== pfkb-1.2 – 6-phosphofructo-2-kinase/fructose-2,6-bisphosphatase, Caenorhabditis elegans ==

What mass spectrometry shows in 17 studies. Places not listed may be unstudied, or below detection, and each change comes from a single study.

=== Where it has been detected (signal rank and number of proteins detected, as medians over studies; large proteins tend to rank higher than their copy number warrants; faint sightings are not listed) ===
dauer larva: #1100 of 3100 (1 study)
whole body: #1900 of 5100 (4 studies, 500 to 3300)
gravid adult: #1800 of 3400 (1 study)
larva: #2000 of 3300 (1 study)
whole organism: #2300 of 4500 (5 studies, 2200 to 2500)
young adult: #2800 of 5200 (2 studies, 2400 to 3100)
whole animal: #2900 of 5500 (2 studies, 2600 to 3100)
L4 larva: #3300 of 6000 (1 study)

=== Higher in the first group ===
single whole adult Caenorhabditis elegans worms | adult day 5 vs adult day 1 | 1.6x (n=11)
insoluble fraction of lysate from non-synchronized hsp-17 deletion Caenorhabditis elegans heated at 37 °C | added Sip1 vs no added chaperone | 1.7x (n=4)

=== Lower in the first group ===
whole daf-2(e1370) mutant Caenorhabditis elegans larvae | L3 larvae (exiting dauer) vs dauer larvae | 5.3x (n=3)
whole 4-day-old adult Caenorhabditis elegans EG1285 unc-47p::GFP GABAergic reporter worms | 200 µg/mL silica nanoparticles vs water mock control | 1.5x (n=6)

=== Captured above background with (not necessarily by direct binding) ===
antiserum co-immunoprecipitations from lysate of mixed-stage Caenorhabditis elegans worms | Sip1 pull-down vs pre-immune serum control, at 37 °C | 2.5x (n=3)
antiserum co-immunoprecipitations from lysate of mixed-stage Caenorhabditis elegans worms | Hsp16.2 pull-down vs pre-immune serum control, at 37 °C | 2.7x (n=3)